## Schizosaccharomyces pombe argx – Probable argininosuccinate lyase

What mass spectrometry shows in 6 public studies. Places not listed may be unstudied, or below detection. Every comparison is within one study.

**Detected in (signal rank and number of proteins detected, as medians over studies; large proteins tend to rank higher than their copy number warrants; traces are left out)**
cultured cells — rank 300 of 1800 (4 studies, 250 to 320)

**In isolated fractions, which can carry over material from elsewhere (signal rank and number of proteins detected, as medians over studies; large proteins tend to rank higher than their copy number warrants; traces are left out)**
cultured cells, culture medium — rank 350 of 2800 (1 study)

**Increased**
Schizosaccharomyces pombe whole-cell lysates; phosphate-free medium for 8 h vs before starvation: 1.3-fold
Schizosaccharomyces pombe whole-cell lysates; phosphate-free medium for 12 h vs before starvation: 1.3-fold